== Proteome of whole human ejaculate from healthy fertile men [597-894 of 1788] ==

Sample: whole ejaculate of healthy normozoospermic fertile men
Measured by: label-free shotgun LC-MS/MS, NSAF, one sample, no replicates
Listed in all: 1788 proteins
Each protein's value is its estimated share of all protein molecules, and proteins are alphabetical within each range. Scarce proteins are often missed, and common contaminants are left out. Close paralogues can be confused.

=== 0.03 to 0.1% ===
symbol	description
A0A087WXG4	Parkin coregulated gene protein (A0A087WXG4_HUMAN)
A0A087WYC1	Heat shock 70 kDa protein 4 (A0A087WYC1_HUMAN)
A0A087X1J7	Glutathione peroxidase (A0A087X1J7_HUMAN)
A0A0A0MRJ6	Protein-L-isoaspartate O-methyltransferase (A0A0A0MRJ6_HUMAN)
A0A0U1RQV5	Eukaryotic translation initiation factor 6
A0A1W2PS48	RuvB-like 2 (A0A1W2PS48_HUMAN)
ACP5	Tartrate-resistant acid phosphatase type 5
ACTR1B	Beta-centractin
ACTRT2	Actin-related protein T2
AP1B1	AP-1 complex subunit beta-1
APEH	Acyl-peptide hydrolase (C9JIF9_HUMAN)
APLP2	Amyloid beta precursor like protein 2
ARL8B	ADP-ribosylation factor-like protein 8B
ARMT1	Damage-control phosphatase ARMT1
ASS1	Argininosuccinate synthase
ATP6V0C	V-type proton ATPase 16 kDa proteolipid subunit c
ATP6V1B2	V-type proton ATPase subunit B, brain isoform
CAPZA3	F-actin-capping protein subunit alpha-3
CCT6B	T-complex protein 1 subunit zeta-2
CEL	Bile salt-activated lipase
CFL2	Cofilin-2
CIMAP1A	Ciliary microtubule associated protein 1A
COL6A2	Collagen alpha-2(VI) chain
COPS6	COP9 signalosome complex subunit 6 (E7EM64_HUMAN)
CORO1B	Coronin-1B
COX5A	Cytochrome c oxidase polypeptide Va (H3BRM5_HUMAN)
COX6B1	Cytochrome c oxidase subunit 6B1
CPQ	Carboxypeptidase Q
CRYM	Ketimine reductase mu-crystallin
CRYZ	Quinone oxidoreductase
CSTB	Cystatin-B (A0A1W2PS52_HUMAN)
CUTC	Copper homeostasis protein cutC homolog
DCPH1	Sugar phosphate phosphatase (F5GZY1_HUMAN)
DNAJB1	DnaJ homolog subfamily B member 1 (A0A7I2V3K7_HUMAN)
DNAJC5	DnaJ homolog subfamily C member 5
DNASE1	Deoxyribonuclease-1
DNASE2	Deoxyribonuclease-2-alpha
DPEP3	Dipeptidase (A0A5F9ZHB4_HUMAN)
DPP7	Dipeptidyl peptidase 2
DPY19L2	Probable C-mannosyltransferase DPY19L2
DYNLT1	Dynein light chain Tctex-type 1
E9PP27	EF-hand domain-containing protein (Fragment) (E9PP27_HUMAN)
ECHS1	Enoyl-CoA hydratase, mitochondrial
EEF1E1	Eukaryotic translation elongation factor 1 epsilon-1
ERP29	Endoplasmic reticulum resident protein 29
ERP44	Endoplasmic reticulum resident protein 44
FAM177A1	Protein FAM177A1 (Fragment) (G3V583_HUMAN)
FMOD	Fibromodulin
FOLH1B	Putative N-acetylated-alpha-linked acidic dipeptidase
FUCA2	Plasma alpha-L-fucosidase
FUNDC2	FUN14 domain-containing protein 2
FUT5	4-galactosyl-N-acetylglucosaminide 3-alpha-L-fucosyltransferase FUT5
G3V2K7	Transmembrane emp24 domain-containing protein 10 (G3V2K7_HUMAN)
G6PD	Glucose-6-phosphate 1-dehydrogenase
GLB1	Beta-galactosidase
GLG1	Golgi apparatus protein 1
GLIPR1L1	GLIPR1-like protein 1
GLRX	Glutaredoxin-1
GNPDA2	Glucosamine-6-phosphate deaminase 2
GOT2	Aspartate aminotransferase, mitochondrial
GPC4	Glypican-4
GSTA1	Glutathione S-transferase A1
H0YKW5	Chromosome 15 open reading frame 48 (Fragment) (H0YKW5_HUMAN)
H1-6	Histone H1t
H1-7	Testis-specific H1 histone
H3BN98	40S ribosomal protein S15a (Fragment) (H3BN98_HUMAN)
HK1	Hexokinase-1
HSP90AA5P	Putative heat shock protein HSP 90-alpha A5
HSPA4	Heat shock 70 kDa protein 4
IFT25	Intraflagellar transport protein 25 homolog
ISOC1	Isochorismatase domain-containing protein 1
LACTB2	Endoribonuclease LACTB2
LAMP2	Lysosome-associated membrane glycoprotein 2
LAMTOR2	Ragulator complex protein LAMTOR2
LANCL1	Glutathione S-transferase LANCL1
LCN15	Lipocalin-15
METRN	Meteorin (Fragment) (I3L2T3_HUMAN)
MLPH	Melanophilin
MSLN	Mesothelin
MSN	Moesin
NAGK	GlcNAc kinase (C9JEV6_HUMAN)
NIT2	Omega-amidase NIT2
NPNT	Nephronectin (Fragment) (D6RH31_HUMAN)
NSF	Vesicle-fusing ATPase (I3L0N3_HUMAN)
OLFM4	Olfactomedin-4
OSTC	Oligosaccharyltransferase complex subunit (A0A087WUD3_HUMAN)
PA2G4	Proliferation-associated protein 2G4
PACRG	Parkin coregulated gene protein
PAFAH1B2	Platelet-activating factor acetylhydrolase IB subunit alpha2
PHB	Prohibitin (Fragment) (C9JW96_HUMAN)
PLA2G7	Platelet-activating factor acetylhydrolase
PLBD2	Putative phospholipase B-like 2
PPP2R1A	Serine/threonine-protein phosphatase 2A 65 kDa regulatory subunit A alpha isoform (B3KQV6_HUMAN)
PPP6C	Serine/threonine-protein phosphatase 6 catalytic subunit
PRSS22	Brain-specific serine protease 4
PSAT1	Phosphoserine aminotransferase
PSMB6	Proteasome subunit beta type-6
PSMB8	Proteasome subunit beta type-8
PSMB9	Proteasome subunit beta (A0A0G2JJA7_HUMAN)
PSMD12	26S proteasome non-ATPase regulatory subunit 12
RAB10	Ras-related protein Rab-10
RAB21	Ras-related protein Rab-21
RAB35	Ras-related protein Rab-35
RDH11	Retinol dehydrogenase 11
RHOB	Rho-related GTP-binding protein RhoB
RPL18A	60S ribosomal protein L18a (M0R117_HUMAN)
RPL22	Large ribosomal subunit protein eL22
RPL6	Large ribosomal subunit protein eL6
RPL9	60S ribosomal protein L9 (A0A2R8Y5Y7_HUMAN)
RPLP2	Large ribosomal subunit protein P2
RPS11	40S ribosomal protein S11 (M0QZC5_HUMAN)
RPS17	Small ribosomal subunit protein eS17
RPS18	Small ribosomal subunit protein uS13
RPS25	Small ribosomal subunit protein eS25
RPS26	Small ribosomal subunit protein eS26
RPS6	40S ribosomal protein S6 (A2A3R5_HUMAN)
S100A10	Protein S100-A10
SCGB1D2	Secretoglobin family 1D member 2
SDF4	45 kDa calcium-binding protein (A0A5F9UP49_HUMAN)
SELENOP	Selenoprotein P (Fragment) (A0A182DWH7_HUMAN)
SERPINC1	Antithrombin-III
SH3BGRL2	SH3 domain-binding glutamic acid-rich-like protein 2
SMPD1	Sphingomyelin phosphodiesterase
SOD2	Superoxide dismutase [Mn], mitochondrial
SPACDR	Sperm acrosome developmental regulator
SPATA19	Spermatogenesis-associated protein 19, mitochondrial
SPMIP6	Sperm microtubule inner protein 6
ST6GAL1	Beta-galactoside alpha-2,6-sialyltransferase 1
STXBP2	Syntaxin-binding protein 2 (M0R0M7_HUMAN)
SULT2B1	Sulfotransferase 2B1
TCP1	T-complex protein 1 subunit alpha (E7EQR6_HUMAN)
TEKT2	Tektin-2
TGFB1	Transforming growth factor beta (A0A499FJK2_HUMAN)
THBS4	Thrombospondin-4
TMED10	Transmembrane emp24 domain-containing protein 10
TMED4	Transmembrane emp24 domain-containing protein 4
TNFSF10	Tumor necrosis factor ligand superfamily member 10
TSPAN8	Tetraspanin-8
TWSG1	Twisted gastrulation protein homolog 1
UBE2L5	Ubiquitin-conjugating enzyme E2 L5
UBE2M	NEDD8-conjugating enzyme Ubc12
URM1	Ubiquitin-related modifier 1
VAMP2	Vesicle-associated membrane protein 2
WDR1	WD repeat-containing protein 1

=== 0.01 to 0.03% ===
gene_name	name
A0A087WUV5	Lactadherin (Fragment) (A0A087WUV5_HUMAN)
A0A087X020	Ribosome maturation protein SBDS (A0A087X020_HUMAN)
A0A0A0MQX7	Testican-1 (A0A0A0MQX7_HUMAN)
A0A0D9SG95	T-complex protein 1 subunit eta (A0A0D9SG95_HUMAN)
ACSL1	Arachidonate--CoA ligase (B7Z3Z9_HUMAN)
ACTRT3	Actin-related protein T3
AP2B1	AP complex subunit beta (A0A087X253_HUMAN)
APOH	Beta-2-glycoprotein 1 (Fragment) (J3QRN2_HUMAN)
APP	Amyloid-beta precursor protein
ARL8A	ADP-ribosylation factor-like protein 8A
ARPC5L	Actin-related protein 2/3 complex subunit 5-like protein
ATP5F1C	ATP synthase F(1) complex subunit gamma, mitochondrial
ATP6V1G2-DDX39B	V-type proton ATPase subunit G (F2Z307_HUMAN)
B4GALT4	Beta-1,4-galactosyltransferase 4 (C9J3R8_HUMAN)
BAG5	BAG family molecular chaperone regulator 5
C1GALT1C1	C1GALT1-specific chaperone 1
C3	Complement C3
CA6	Carbonic anhydrase 6
CACYBP	Calcyclin-binding protein
CFI	Complement factor I (E7ETH0_HUMAN)
CGA	Glycoprotein hormones alpha chain (A0A087WYZ4_HUMAN)
CIMIP2C	Ciliary microtubule inner protein 2C
CISD1	CDGSH iron-sulfur domain-containing protein 1
COL6A1	Collagen alpha-1(VI) chain
CSRP1	Cysteine and glycine-rich protein 1 (E9PS42_HUMAN)
CTSE	Cathepsin E (A0A7I2V480_HUMAN)
CTSO	Cathepsin O
DARS1	Aspartate--tRNA ligase, cytoplasmic
DCUN1D1	DCN1-like protein (C9JVE2_HUMAN)
DGUOK	Deoxyguanosine kinase, mitochondrial
DOP1B	Protein DOP1B
EEF1B2	Elongation factor 1-beta
ERAP1	Endoplasmic reticulum aminopeptidase 1
F8W6Z3	Outer dense fiber protein 3 (F8W6Z3_HUMAN)
FAM3C	Protein FAM3C
FARSB	Phenylalanine--tRNA ligase beta subunit
FBLN2	Fibulin-2
FKBP2	Peptidylprolyl isomerase (A0A494C1N0_HUMAN)
FUT6	4-galactosyl-N-acetylglucosaminide 3-alpha-L-fucosyltransferase FUT6
G5E9C7	Dual-specificity mitogen-activated protein kinase kinase 2 (G5E9C7_HUMAN)
GALE	UDP-glucose 4-epimerase
GALNS	N-acetylgalactosamine-6-sulfatase
GARIN3	Golgi-associated RAB2 interactor protein 3
GK	Glycerol kinase
GK3	Glycerol kinase 3
GLRX3	Glutaredoxin-3
GLTP	Glycolipid transfer protein
GMPPA	Mannose-1-phosphate guanyltransferase alpha (A0A804HIS0_HUMAN)
GMPR	GMP reductase 1
GNA11	Guanine nucleotide-binding protein subunit alpha-11
GNAI1	Guanine nucleotide-binding protein G(i) subunit alpha-1
GPC1	Glypican-1
GSTO2	Glutathione S-transferase omega-2
H0Y454	Chromosome 9 open reading frame 24 (Fragment) (H0Y454_HUMAN)
HADHA	Enoyl-CoA hydratase (A0A2R8Y4F5_HUMAN)
HEBP1	Heme-binding protein 1 (F5GWX2_HUMAN)
HINT2	Adenosine 5'-monophosphoramidase HINT2
HSP90AA4P	Putative heat shock protein HSP 90-alpha A4
HTRA1	Serine protease HTRA1 (A0A3B3IU24_HUMAN)
IFT27	Intraflagellar transport protein 27 homolog
IGHV3-11	Immunoglobulin heavy variable 3-11
IGKV1-6	Immunoglobulin kappa variable 1-6
IGKV1D-12	Immunoglobulin kappa variable 1D-12
IGKV2D-29	Immunoglobulin kappa variable 2D-29
IGKV3-7	Probable non-functional immunoglobulin kappa variable 3-7
IST1	IST1 homolog (Fragment) (H3BUI0_HUMAN)
KPNA3	Importin subunit alpha-4
KRT18	Keratin, type I cytoskeletal 18 (F8VZY9_HUMAN)
KRT8	Keratin, type II cytoskeletal 8
LAMB2	Laminin subunit beta-2
LAMP1	Lysosome-associated membrane glycoprotein 1
LEFTY2	Left-right determination factor 2
LELP1	Late cornified envelope-like proline-rich protein 1
LGALS1	Galectin-1
LRRC57	Leucine-rich repeat-containing protein 57
LSM3	U6 snRNA-associated Sm-like protein LSm3
LYPLAL1	Lysophospholipase-like protein 1
MANBA	Beta-mannosidase (A0A2R8YEC9_HUMAN)
MAT2A	S-adenosylmethionine synthase isoform type-2
MCTS1	Malignant T-cell-amplified sequence 1
MDK	Midkine (E9PLM6_HUMAN)
MFGE8	Lactadherin
MIEN1	Migration and invasion enhancer 1 (J3KTI2_HUMAN)
MT-ATP6	ATP synthase F(0) complex subunit a
MYADM	Myeloid-associated differentiation marker (Fragment) (A0A494C017_HUMAN)
NAPRT	Nicotinate phosphoribosyltransferase
NDUFA4	Cytochrome c oxidase subunit NDUFA4
NDUFA5	Complex I subunit B13 (A0A024R772_HUMAN)
NDUFA9	NADH dehydrogenase [ubiquinone] 1 alpha subcomplex subunit 9, mitochondrial (F5H0J3_HUMAN)
NIPSNAP3A	Protein NipSnap homolog 3A
NIT1	Deaminated glutathione amidase
NUBP1	Cytosolic Fe-S cluster assembly factor NUBP1
NUDC	Nuclear migration protein nudC
NUDT5	ADP-sugar pyrophosphatase (A6NFX8_HUMAN)
OAZ3	Ornithine decarboxylase antizyme 3 (A8MW57_HUMAN)
PAFAH1B3	Platelet-activating factor acetylhydrolase IB subunit alpha1 (Fragment) (M0R389_HUMAN)
PCBP1	Poly(rC)-binding protein 1
PCYT2	CTP:phosphoethanolamine cytidylyltransferase (I3L1R7_HUMAN)
PDHA2	Pyruvate dehydrogenase E1 component subunit alpha, testis-specific form, mitochondrial
PGA3	Pepsin A-3 (F5GXL4_HUMAN)
PGRMC1	Membrane-associated progesterone receptor component 1
PIGR	Polymeric immunoglobulin receptor
PIP4K2C	Phosphatidylinositol 5-phosphate 4-kinase type-2 gamma
PMVK	Phosphomevalonate kinase
PPCS	Phosphopantothenate--cysteine ligase
PRKACG	cAMP-dependent protein kinase catalytic subunit gamma
PSMB10	Proteasome subunit beta type-10
PSMD3	26S proteasome non-ATPase regulatory subunit 3
PSMD5	26S proteasome non-ATPase regulatory subunit 5
PTGR2	Prostaglandin reductase 2 (G3V2R9_HUMAN)
PTPMT1	Phosphatidylglycerophosphatase and protein-tyrosine phosphatase 1
PURA	Transcriptional activator protein Pur-alpha
RAB25	Ras-related protein Rab-25
RAB6B	Ras-related protein Rab-6B
RAC2	Ras-related C3 botulinum toxin substrate 2 (B1AH77_HUMAN)
RBP4	Retinol-binding protein 4
RNASE12	Probable inactive ribonuclease-like protein 12
RNASE6	Ribonuclease K6
RPL10	60S ribosomal protein L10 (F8W7C6_HUMAN)
RPL11	Large ribosomal subunit protein uL5
RPL13	Large ribosomal subunit protein eL13
RPL32	60S ribosomal protein L32 (Fragment) (D3YTB1_HUMAN)
RPL4	60S ribosomal protein L4 (H3BM89_HUMAN)
RPS2	40S ribosomal protein S2 (E9PQD7_HUMAN)
RSPH9	Radial spoke head protein 9 homolog
SAR1A	Small COPII coat GTPase SAR1A
SCRN1	Secernin-1
SDHC	Succinate dehydrogenase cytochrome b560 subunit, mitochondrial
SEC22B	Vesicle-trafficking protein SEC22b
SERPING1	Plasma protease C1 inhibitor (A0A087WUD9_HUMAN)
SLC25A5	ADP/ATP translocase 2
SMOC2	SPARC-related modular calcium-binding protein 2
SPADH	CUB domain-containing protein
SPMIP8	Sperm microtubule inner protein 8
SSNA1	Microtubule nucleation factor SSNA1
STIP1	Stress-induced-phosphoprotein 1
SYNJ2BP-COX16	SYNJ2BP-COX16 readthrough (A0A087WTA2_HUMAN)
TEX50	Testis-expressed protein 50
TINAGL1	Tubulointerstitial nephritis antigen-like (F6SDV2_HUMAN)
TOM1L2	TOM1-like protein 2
TOR1B	Torsin-1B
TWF1	Twinfilin-1 (Fragment) (F8VS81_HUMAN)
TXNL1	Thioredoxin-like protein 1 (Fragment) (K7ER96_HUMAN)
UBE2K	Ubiquitin-conjugating enzyme E2 K
UFM1	Ubiquitin-fold modifier 1
UQCRC1	Cytochrome b-c1 complex subunit 1, mitochondrial
VAPA	Vesicle-associated membrane protein-associated protein A
VBP1	Prefoldin subunit 3
VDAC1	Non-selective voltage-gated ion channel VDAC1
VPS26A	Vacuolar protein sorting-associated protein 26A
VPS29	Vacuolar protein sorting-associated protein 29 (F8VXU5_HUMAN)
VSTM2L	V-set and transmembrane domain-containing protein 2-like protein
VTA1	Chromosome 6 open reading frame 55, isoform CRA_b (A0A087WY55_HUMAN)
VTN	Vitronectin